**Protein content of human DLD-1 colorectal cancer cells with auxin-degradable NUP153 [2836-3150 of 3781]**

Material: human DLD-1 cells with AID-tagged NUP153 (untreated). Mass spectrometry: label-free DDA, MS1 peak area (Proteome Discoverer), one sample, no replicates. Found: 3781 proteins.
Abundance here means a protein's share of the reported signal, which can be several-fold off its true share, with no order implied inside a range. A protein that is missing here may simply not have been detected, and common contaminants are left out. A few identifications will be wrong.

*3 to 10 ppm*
• AAMP (Angio-associated migratory cell protein)
• AATF (Protein AATF)
• ABHD6 (Monoacylglycerol lipase ABHD6)
• ABI2 (Abl interactor 2)
• ACTR10 (Actin-related protein 10)
• ADAM15 (Disintegrin and metalloproteinase domain-containing protein 15)
• AFG2A (ATPase family gene 2 protein homolog A)
• AGPAT1 (1-acyl-sn-glycerol-3-phosphate acyltransferase alpha)
• AGTRAP (Type-1 angiotensin II receptor-associated protein)
• AKAP8 (A-kinase anchor protein 8)
• AMDHD2 (N-acetylglucosamine-6-phosphate deacetylase)
• AMPD2 (AMP deaminase 2)
• ANAPC1 (Anaphase-promoting complex subunit 1)
• ANKRD17 (Ankyrin repeat domain-containing protein 17)
• APLP2 (Amyloid beta precursor like protein 2)
• ARG2 (Arginase-2, mitochondrial)
• ARHGAP35 (Rho GTPase-activating protein 35)
• ARMCX3 (Armadillo repeat-containing X-linked protein 3)
• ASF1B (Histone chaperone ASF1B)
• ASL (Argininosuccinate lyase)
• ATAD2 (ATPase family AAA domain-containing protein 2)
• ATP6AP2 (Renin receptor)
• ATP6V1D (V-type proton ATPase subunit D)
• ATPAF1 (ATP synthase mitochondrial F1 complex assembly factor 1)
• AURKB (Aurora kinase B)
• BAZ1B (Tyrosine-protein kinase BAZ1B)
• BCL2L15 (Bcl-2-like protein 15)
• BLOC1S2 (Biogenesis of lysosome-related organelles complex 1 subunit 2)
• C1orf122 (Uncharacterized protein C1orf122)
• C9orf78 (Splicing factor C9orf78)
• CASP8 (Caspase-8)
• CCDC22 (Coiled-coil domain-containing protein 22)
• CCDC43 (Coiled-coil domain-containing protein 43)
• CCNB1 (G2/mitotic-specific cyclin-B1)
• CCNT1 (Cyclin-T1)
• CDC123 (Translation initiation factor eIF2 assembly protein)
• CDC23 (Cell division cycle protein 23 homolog)
• CDC27 (Cell division cycle protein 27 homolog)
• CDC40 (Pre-mRNA-processing factor 17)
• CDC42BPG (Serine/threonine-protein kinase MRCK gamma)
• CDCA3 (Cell division cycle-associated protein 3)
• CDK2AP1 (Cyclin-dependent kinase 2-associated protein 1)
• CDK4 (Cyclin-dependent kinase 4)
• CEMIP2 (Cell surface hyaluronidase CEMIP2)
• CENPH (Centromere protein H)
• CEP131 (Centrosomal protein of 131 kDa)
• CERT1 (Ceramide transfer protein)
• CHCHD2 (Coiled-coil-helix-coiled-coil-helix domain-containing protein 2)
• CHLSN (Protein cholesin)
• CHMP7 (Charged multivesicular body protein 7)
• CLASP1 (CLIP-associating protein 1)
• CMTR1 (Cap-specific mRNA (nucleoside-2'-O-)-methyltransferase 1)
• CNOT10 (CCR4-NOT transcription complex subunit 10)
• COA3 (Cytochrome c oxidase assembly factor 3 homolog, mitochondrial)
• COA6 (Cytochrome c oxidase assembly factor 6 homolog)
• COG3 (Conserved oligomeric Golgi complex subunit 3)
• COMMD6 (COMM domain-containing protein 6)
• CRELD2 (Protein disulfide isomerase CRELD2)
• CSK (Tyrosine-protein kinase CSK)
• CTCF (Transcriptional repressor CTCF)
• CTDP1 (RNA polymerase II subunit A C-terminal domain phosphatase)
• CTNNBIP1 (Beta-catenin-interacting protein 1)
• CTR9 (RNA polymerase-associated protein CTR9 homolog)
• CWF19L1 (CWF19-like protein 1)
• CXADR (Coxsackievirus and adenovirus receptor)
• DCAF1 (DDB1- and CUL4-associated factor 1)
• DCAF16 (DDB1- and CUL4-associated factor 16)
• DCAKD (Dephospho-CoA kinase domain-containing protein)
• DDAH2 (Putative hydrolase DDAH2)
• DDI2 (Protein DDI1 homolog 2)
• DDX24 (ATP-dependent RNA helicase DDX24)
• DERA (Deoxyribose-phosphate aldolase)
• DHPS (Deoxyhypusine synthase)
• DHRS7B (Dehydrogenase/reductase SDR family member 7B)
• DHX30 (ATP-dependent RNA helicase DHX30)
• DICER1 (Endoribonuclease Dicer)
• DIS3L2 (DIS3-like exonuclease 2)
• DR1 (Protein Dr1)
• DSN1 (Kinetochore-associated protein DSN1 homolog)
• EIF2D (Eukaryotic translation initiation factor 2D)
• EIF4E2 (Eukaryotic translation initiation factor 4E type 2)
• ELF1 (ETS-related transcription factor Elf-1)
• ELP3 (Elongator complex protein 3)
• EOGT (EGF domain-specific O-linked N-acetylglucosamine transferase)
• EPS8 (Epidermal growth factor receptor kinase substrate 8)
• ERAP1 (Endoplasmic reticulum aminopeptidase 1)
• ERCC2 (General transcription and DNA repair factor IIH helicase subunit XPD)
• EXOC8 (Exocyst complex component 8)
• FAM114A1 (Protein NOXP20)
• FASTKD5 (FAST kinase domain-containing protein 5, mitochondrial)
• FBXO22 (F-box only protein 22)
• FHIP2A (FHF complex subunit HOOK interacting protein 2A)
• FHL3 (Four and a half LIM domains protein 3)
• FLAD1 (FAD synthase)
• FLYWCH2 (FLYWCH family member 2)
• FNBP1L (Formin-binding protein 1-like)
• FOXRED1 (FAD-dependent oxidoreductase domain-containing protein 1)
• GABPA (GA-binding protein alpha chain)
• GAK (Cyclin-G-associated kinase)
• GATB (Glutamyl-tRNA(Gln) amidotransferase subunit B, mitochondrial)
• GEMIN2 (Gem-associated protein 2)
• GINS1 (DNA replication complex GINS protein PSF1)
• GNA11 (Guanine nucleotide-binding protein subunit alpha-11)
• GOLGA4 (Golgin subfamily A member 4)
• GRHL2 (Grainyhead-like protein 2 homolog)
• GSK3A (Glycogen synthase kinase-3 alpha)
• GSK3B (Glycogen synthase kinase-3 beta)
• GXYLT1 (Glucoside xylosyltransferase 1)
• HDGFL2 (Hepatoma-derived growth factor-related protein 2)
• HDHD2 (Haloacid dehalogenase-like hydrolase domain-containing protein 2)
• HEATR3 (HEAT repeat-containing protein 3)
• HEXIM1 (Protein HEXIM1)
• HIGD2A (HIG1 domain family member 2A, mitochondrial)
• HIP1 (Huntingtin-interacting protein 1)
• HMGA2 (High mobility group protein HMGI-C)
• HOOK2 (Protein Hook homolog 2)
• HSD17B11 (Estradiol 17-beta-dehydrogenase 11)
• HTT (Huntingtin)
• IFT27 (Intraflagellar transport protein 27 homolog)
• INPP1 (Inositol polyphosphate 1-phosphatase)
• INTS1 (Integrator complex subunit 1)
• IRF2BP2 (Interferon regulatory factor 2-binding protein 2)
• ISY1 (Pre-mRNA-splicing factor ISY1 homolog)
• ITPRID2 (Protein ITPRID2)
• KCMF1 (E3 ubiquitin-protein ligase KCMF1)
• KIAA1217 (Sickle tail protein homolog)
• KIAA2013 (Uncharacterized protein KIAA2013)
• KIF11 (Kinesin-like protein KIF11)
• KIF2A (Kinesin-like protein KIF2A)
• KLC4 (Kinesin light chain 4)
• KLF5 (Krueppel-like factor 5)
• KLK6 (Kallikrein-6)
• LACTB (Serine beta-lactamase-like protein LACTB, mitochondrial)
• LAMB3 (Laminin subunit beta-3)
• LIMCH1 (LIM and calponin homology domains-containing protein 1)
• LRWD1 (Leucine-rich repeat and WD repeat-containing protein 1)
• LYN (Tyrosine-protein kinase Lyn)
• MAN2B1 (Lysosomal alpha-mannosidase)
• MAP1S (Microtubule-associated protein 1S)
• MAP2K4 (Dual specificity mitogen-activated protein kinase kinase 4)
• MAP3K20 (Mitogen-activated protein kinase kinase kinase 20)
• MAP7 (Ensconsin)
• MARCHF5 (E3 ubiquitin-protein ligase MARCHF5)
• MBD3 (Methyl-CpG-binding domain protein 3)
• MCAT (Malonyl-CoA-acyl carrier protein transacylase, mitochondrial)
• MCRIP1 (Mapk-regulated corepressor-interacting protein 1)
• MED23 (Mediator of RNA polymerase II transcription subunit 23)
• MED24 (Mediator of RNA polymerase II transcription subunit 24)
• MET (Hepatocyte growth factor receptor)
• METTL15 (12S rRNA N(4)-cytidine methyltransferase METTL15)
• METTL3 (N(6)-adenosine-methyltransferase catalytic subunit METTL3)
• MLH1 (DNA mismatch repair protein Mlh1)
• MOB4 (MOB-like protein phocein)
• MPG (DNA-3-methyladenine glycosylase)
• MRPL23 (Large ribosomal subunit protein uL23m)
• MRPL48 (Large ribosomal subunit protein mL48)
• MRPL51 (Large ribosomal subunit protein mL51)
• MRPL55 (Large ribosomal subunit protein mL55)
• MRPS24 (Small ribosomal subunit protein uS3m)
• MRPS25 (Small ribosomal subunit protein mS25)
• MRPS5 (Small ribosomal subunit protein uS5m)
• MSH3 (DNA mismatch repair protein Msh3)
• MSTO1 (Protein misato homolog 1)
• MT-CO1 (Cytochrome c oxidase subunit 1)
• MTMR1 (Phosphatidylinositol-3-phosphate phosphatase MTMR1)
• MUC5AC (Mucin-5AC)
• MVB12A (Multivesicular body subunit 12A)
• NACC1 (Nucleus accumbens-associated protein 1)
• NADK2 (NAD kinase 2, mitochondrial)
• NCAPD3 (Condensin-2 complex subunit D3)
• NCAPG2 (Condensin-2 complex subunit G2)
• NCBP3 (Nuclear cap-binding protein subunit 3)
• NDUFA7 (NADH dehydrogenase [ubiquinone] 1 alpha subcomplex subunit 7)
• NDUFB4 (NADH dehydrogenase [ubiquinone] 1 beta subcomplex subunit 4)
• NEDD1 (Protein NEDD1)
• NFKB2 (Nuclear factor NF-kappa-B p100 subunit)
• NFKBIE (NF-kappa-B inhibitor epsilon)
• NISCH (Nischarin)
• NLE1 (Notchless protein homolog 1)
• NOL7 (U3 small nucleolar RNA-associated protein NOL7)
• NOMO1 (BOS complex subunit NOMO1)
• NOP53 (Ribosome biogenesis protein NOP53)
• NOSIP (Nitric oxide synthase-interacting protein)
• NQO2 (Ribosyldihydronicotinamide dehydrogenase [quinone])
• NSMCE3 (Non-structural maintenance of chromosomes element 3 homolog)
• NUDT15 (Nucleotide triphosphate diphosphatase NUDT15)
• NUDT16 (U8 snoRNA-decapping enzyme)
• NUDT19 (Acyl-coenzyme A diphosphatase NUDT19)
• NUP54 (Nucleoporin p54)
• NVL (Nuclear valosin-containing protein-like)
• ORC3 (Origin recognition complex subunit 3)
• OXA1L (Mitochondrial inner membrane protein OXA1L)
• P3H1 (Prolyl 3-hydroxylase 1)
• P4HTM (Transmembrane prolyl 4-hydroxylase)
• PARP4 (Protein mono-ADP-ribosyltransferase PARP4)
• PATL1 (Protein PAT1 homolog 1)
• PDCD2L (Programmed cell death protein 2-like)
• PDCL3 (Phosducin-like protein 3)
• PDIA5 (Protein disulfide-isomerase A5)
• PELO (Protein pelota homolog)
• PEPD (Xaa-Pro dipeptidase)
• PEX11B (Peroxisomal membrane protein 11B)
• PEX13 (Peroxisomal membrane protein PEX13)
• PIGS (GPI-anchor transamidase component PIGS)
• PLD3 (5'-3' exonuclease PLD3)
• POGLUT1 (Protein O-glucosyltransferase 1)
• POLB (DNA polymerase beta)
• POLR1G (DNA-directed RNA polymerase I subunit RPA34)
• PPP1R11 (E3 ubiquitin-protein ligase PPP1R11)
• PPP2R5D (Serine/threonine-protein phosphatase 2A 56 kDa regulatory subunit delta isoform)
• PREPL (Prolyl endopeptidase-like)
• PRXL2A (Peroxiredoxin-like 2A)
• PSME3IP1 (PSME3-interacting protein)
• PSMG4 (Proteasome assembly chaperone 4)
• PTER (N-acetyltaurine hydrolase)
• PUS1 (Pseudouridylate synthase 1 homolog)
• QNG1 (Queuosine 5'-phosphate N-glycosylase/hydrolase)
• RABAC1 (Prenylated Rab acceptor protein 1)
• RACGAP1 (Rac GTPase-activating protein 1)
• RAP2B (Ras-related protein Rap-2b)
• RARS2 (Probable arginine--tRNA ligase, mitochondrial)
• RDH10 (Retinol dehydrogenase 10)
• REPIN1 (DNA-binding protein REPIN1)
• RETSAT (All-trans-retinol 13,14-reductase)
• RHOB (Rho-related GTP-binding protein RhoB)
• RNF213 (E3 ubiquitin-protein ligase RNF213)
• RNF31 (E3 ubiquitin-protein ligase RNF31)
• RNF7 (RING-box protein 2)
• ROMO1 (Reactive oxygen species modulator 1)
• RPP25L (Ribonuclease P protein subunit p25-like protein)
• RPRD1A (Regulation of nuclear pre-mRNA domain-containing protein 1A)
• RSL24D1 (Probable ribosome biogenesis protein RLP24)
• RUFY1 (RUN and FYVE domain-containing protein 1)
• SATB2 (DNA-binding protein SATB2)
• SC5D (Lathosterol oxidase)
• SCAMP1 (Secretory carrier-associated membrane protein 1)
• SDAD1 (Protein SDA1 homolog)
• SDF2 (Stromal cell-derived factor 2)
• SH2D4A (SH2 domain-containing protein 4A)
• SIPA1L1 (Signal-induced proliferation-associated 1-like protein 1)
• SIRT6 (NAD-dependent protein deacylase sirtuin-6)
• SLC35F6 (Solute carrier family 35 member F6)
• SLC4A7 (Sodium bicarbonate cotransporter 3)
• SMARCA4 (SWI/SNF-related matrix-associated actin-dependent regulator of chromatin subfamily A member 4)
• SMG9 (Nonsense-mediated mRNA decay factor SMG9)
• SNAP29 (Synaptosomal-associated protein 29)
• SNTB2 (Beta-2-syntrophin)
• SORT1 (Sortilin)
• SPTBN2 (Spectrin beta chain, non-erythrocytic 2)
• SRPK2 (SRSF protein kinase 2)
• STK38 (Serine/threonine-protein kinase 38)
• STX10 (Syntaxin-10)
• STX18 (Syntaxin-18)
• STX3 (Syntaxin-3)
• STX5 (Syntaxin-5)
• SULT1A4 (Sulfotransferase 1A4)
• SUPV3L1 (ATP-dependent RNA helicase SUPV3L1, mitochondrial)
• SUZ12 (Polycomb protein SUZ12)
• SYVN1 (E3 ubiquitin-protein ligase synoviolin)
• TAF6 (Transcription initiation factor TFIID subunit 6)
• TAMM41 (Phosphatidate cytidylyltransferase, mitochondrial)
• TBC1D2 (TBC1 domain family member 2A)
• TBC1D9B (TBC1 domain family member 9B)
• TBL2 (Transducin beta-like protein 2)
• TFB2M (Dimethyladenosine transferase 2, mitochondrial)
• TFIP11 (Tuftelin-interacting protein 11)
• THG1L (Probable tRNA(His) guanylyltransferase)
• TJP3 (Tight junction protein ZO-3)
• TMED5 (Transmembrane emp24 domain-containing protein 5)
• TMEM126A (Transmembrane protein 126A)
• TMEM200A (Transmembrane protein 200A)
• TMEM209 (Transmembrane protein 209)
• TMF1 (TATA element modulatory factor)
• TNFRSF10A (Tumor necrosis factor receptor superfamily member 10A)
• TONSL (Tonsoku-like protein)
• TOX4 (TOX high mobility group box family member 4)
• TPRKB (EKC/KEOPS complex subunit TPRKB)
• TRIM26 (Tripartite motif-containing protein 26)
• TRIOBP (TRIO and F-actin-binding protein)
• TRUB1 (Pseudouridylate synthase TRUB1)
• TSC22D1 (TSC22 domain family protein 1)
• TTC27 (Tetratricopeptide repeat protein 27)
• TUBGCP2 (Gamma-tubulin complex component 2)
• UAP1 (UDP-N-acetylhexosamine pyrophosphorylase)
• UBA52 (Ubiquitin-ribosomal protein eL40 fusion protein)
• UBE2D3 (Ubiquitin-conjugating enzyme E2 D3)
• UBE2O ((E3-independent) E2 ubiquitin-conjugating enzyme)
• UBE4B (Ubiquitin conjugation factor E4 B)
• UBFD1 (Ubiquitin domain-containing protein UBFD1)
• UBQLN1 (Ubiquilin-1)
• UBR5 (E3 ubiquitin-protein ligase UBR5)
• UBR7 (Putative E3 ubiquitin-protein ligase UBR7)
• UBXN6 (UBX domain-containing protein 6)
• UCK2 (Uridine-cytidine kinase 2)
• UFM1 (Ubiquitin-fold modifier 1)
• UPF2 (Regulator of nonsense transcripts 2)
• URB1 (Nucleolar pre-ribosomal-associated protein 1)
• URI1 (Unconventional prefoldin RPB5 interactor 1)
• USF2 (Upstream stimulatory factor 2)
• USP13 (Ubiquitin carboxyl-terminal hydrolase 13)
• USP22 (Ubiquitin carboxyl-terminal hydrolase 22)
• VAC14 (Protein VAC14 homolog)
• VEZT (Vezatin)
• VPS33A (Vacuolar protein sorting-associated protein 33A)
• VPS51 (Vacuolar protein sorting-associated protein 51 homolog)
• WAPL (Wings apart-like protein homolog)
• WDR33 (pre-mRNA 3' end processing protein WDR33)
• WDR48 (WD repeat-containing protein 48)
• WRAP53 (Telomerase Cajal body protein 1)
• YIPF5 (Protein YIPF5)
• YJU2 (Splicing factor YJU2)
• YME1L1 (ATP-dependent zinc metalloprotease YME1L1)
• ZC3H13 (Zinc finger CCCH domain-containing protein 13)
• ZC3HAV1L (Zinc finger CCCH-type antiviral protein 1-like)
• ZMYM2 (Zinc finger MYM-type protein 2)